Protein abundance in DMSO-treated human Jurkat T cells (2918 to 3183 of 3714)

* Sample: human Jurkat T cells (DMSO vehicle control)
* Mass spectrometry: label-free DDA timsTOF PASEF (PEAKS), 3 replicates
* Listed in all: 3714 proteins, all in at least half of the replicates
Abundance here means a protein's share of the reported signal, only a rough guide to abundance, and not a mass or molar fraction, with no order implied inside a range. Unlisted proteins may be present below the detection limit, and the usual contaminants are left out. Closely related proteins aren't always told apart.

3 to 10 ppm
gene	protein_id
AASS	Q9UDR5
ABCC1	P33527
ACACA	Q13085
ACBD6	Q9BR61
ACSL3	O95573
ADPRS	Q9NX46
AFTPH	Q6ULP2
AGPAT5	Q9NUQ2
AIRIM	Q9NX04
AKAP17A	Q02040
ANAPC1	Q9H1A4
ANAPC4	Q9UJX5
ANKRD28	O15084
ANXA4	P09525
AP1G2	O75843
APOOL	Q6UXV4
AQR	O60306
ARMC1	Q9NVT9
ATG16L1	Q676U5
ATL2	Q8NHH9
ATP13A1	Q9HD20
ATP6V0A1	Q93050
AUP1	Q9Y679
AURKA	O14965
BCAT1	P54687
BIRC5	O15392
BNIP1	Q12981
BRAT1	Q6PJG6
BRD3	Q15059
CABIN1	Q9Y6J0
CACTIN	Q8WUQ7
CAPN7	Q9Y6W3
CCDC22	O60826
CCDC59	Q9P031
CD2	P06729
CHCHD1	Q96BP2
CHD3	Q12873
CHI3L2	Q15782
CHID1	Q9BWS9
CHN1	P15882
CINP	Q9BW66
CMC1	Q7Z7K0
CMC2	Q9NRP2
CMPK2	Q5EBM0
CNOT11	Q9UKZ1
CNPY3	Q9BT09
COASY	Q13057
COG5	Q9UP83
COG7	P83436
COMMD10	Q9Y6G5
COMMD3	Q9UBI1
CORO7	P57737
CRADD	P78560
CRIPT	Q9P021
CROCC	Q5TZA2
CSNK1D	P48730
CUX1	Q13948
CXorf38	Q8TB03
DAXX	Q9UER7
DCAF13	Q9NV06
DDHD2	O94830
DERA	Q9Y315
DGCR8	Q8WYQ5
DHX37	Q8IY37
DLG1	Q12959
DNAJB14	Q8TBM8
DNAL1	Q4LDG9
DNTTIP1	Q9H147
DPP9	Q86TI2
DRAP1	Q14919
DVL2	O14641
ERAP2	Q6P179
ERCC5	P28715
EXOC5	O00471
EYA3	Q99504
FANCD2	Q9BXW9
FARS2	O95363
FHIP2A	Q5W0V3
FIBP	O43427
FMR1	Q06787
FNBP1L	Q5T0N5
FNTA	P49354
FOXK1	P85037
FYTTD1	Q96QD9
GAN	Q9H2C0
GCA	P28676
GCC2	Q8IWJ2
GNL1	P36915
GPALPP1	Q8IXQ4
GPKOW	Q92917
GPX1	P07203
GSN	P06396
GSS	P48637
GTF3A	Q92664
GUF1	Q8N442
GYS1	P13807
HERC4	Q5GLZ8
HIF1AN	Q9NWT6
HNRNPLL	Q8WVV9
INO80C	Q6PI98
INPP4A	Q96PE3
IRF2BPL	Q9H1B7
IRF3	Q14653
ITSN2	Q9NZM3
KAT8	Q9H7Z6
KDM2A	Q9Y2K7
KDM3A	Q9Y4C1
KIF22	Q14807
KLC2	Q9H0B6
LHPP	Q9H008
LIG4	P49917
LIPA	P38571
LLPH	Q9BRT6
LMAN2	Q12907
LMO4	P61968
LONP2	Q86WA8
LRRC20	Q8TCA0
LSG1	Q9H089
MAP3K2	Q9Y2U5
MAP3K20	Q9NYL2
MECR	Q9BV79
MED27	Q6P2C8
MIER1	Q8N108
MIF4GD	A9UHW6
MIPEP	Q99797
MITD1	Q8WV92
MOCS2	O96007
MPC1	Q9Y5U8
MPHOSPH8	Q99549
MRM3	Q9HC36
MRPL15	Q9P015
MRPL22	Q9NWU5
MRPL24	Q96A35
MRPL44	Q9H9J2
MRPL49	Q13405
MRPS12	O15235
MRPS18A	Q9NVS2
MRPS24	Q96EL2
MRTFB	Q9ULH7
MSTO1	Q9BUK6
NAA35	Q5VZE5
NAA40	Q86UY6
NCOR1	O75376
NDC80	O14777
NDE1	Q9NXR1
NDRG1	Q92597
NDUFAF6	Q330K2
NEK1	Q96PY6
NELFCD	Q8IXH7
NF1	P21359
NFKB2	Q00653
NFX1	Q12986
NFXL1	Q6ZNB6
NIT1	Q86X76
NUB1	Q9Y5A7
NUBP2	Q9Y5Y2
NUDT3	O95989
NUF2	Q9BZD4
OGA	O60502
OSBPL3	Q9H4L5
PAK1	Q13153
PANK4	Q9NVE7
PAPOLA	P51003
PARD3	Q8TEW0
PAXIP1	Q6ZW49
PCYT2	Q99447
PDIA5	Q14554
PEA15	Q15121
PHIP	Q8WWQ0
PIK3CA	P42336
PIK3R4	Q99570
PLCB3	Q01970
POLR1G	O15446
POLR2M	P0CAP2
POLR3A	O14802
POLR3E	Q9NVU0
POLR3G	O15318
POP1	Q99575
POU2F1	P14859
PPM1A	P35813
PPP1R9B	Q96SB3
PPP3CA	Q08209
PRKAG1	P54619
PRORP	O15091
PRPF18	Q99633
PRPF39	Q86UA1
PRPSAP1	Q14558
PSMC3IP	Q9P2W1
PUDP	Q08623
PUM2	Q8TB72
PYROXD1	Q8WU10
QKI	Q96PU8
R3HDM1	Q15032
RAB3GAP1	Q15042
RABEP1	Q15276
RABGGTB	P53611
RANBP9	Q96S59
RASA2	Q15283
RBM12B	Q8IXT5
RBM15	Q96T37
RBM42	Q9BTD8
RCL1	Q9Y2P8
RCN1	Q15293
RELA	Q04206
RFLNB	Q8N5W9
RMI1	Q9H9A7
RPP38	P78345
RRAS	P10301
RRAS2	P62070
RUNX1	Q01196
SAMD4B	Q5PRF9
SCRIB	Q14160
SDE2	Q6IQ49
SEC24B	O95487
SETD7	Q8WTS6
SFSWAP	Q12872
SGPL1	O95470
SMG6	Q86US8
SMYD2	Q9NRG4
SMYD5	Q6GMV2
SOD2	P04179
SORBS3	O60504
SPTY2D1	Q68D10
SSU72	Q9NP77
STAMBPL1	Q96FJ0
STAT5B	P51692
STK10	O94804
STUB1	Q9UNE7
STX6	O43752
SURF2	Q15527
TACO1	Q9BSH4
TATDN3	Q17R31
TBC1D1	Q86TI0
TDP1	Q9NUW8
THTPA	Q9BU02
TIMMDC1	Q9NPL8
TJP2	Q9UDY2
TMA7	Q9Y2S6
TMCO1	Q9UM00
TMED2	Q15363
TMX4	Q9H1E5
TOR1AIP2	Q8NFQ8
TRAPPC2L	Q9UL33
TRAPPC8	Q9Y2L5
TTC14	Q96N46
UBE4A	Q14139
UBR1	Q8IWV7
USP19	O94966
UTP20	O75691
UTP4	Q969X6
VPS18	Q9P253
VRK3	Q8IV63
VWA8	A3KMH1
WDR4	P57081
WDR89	Q96FK6
WRN	Q14191
YEATS2	Q9ULM3
YTHDF3	Q7Z739
ZBED1	O96006
ZBTB21	Q9ULJ3
ZC3H13	Q5T200
ZFP91	Q96JP5
ZKSCAN1	P17029
ZNF346	Q9UL40
ZNF830	Q96NB3
ZZEF1	O43149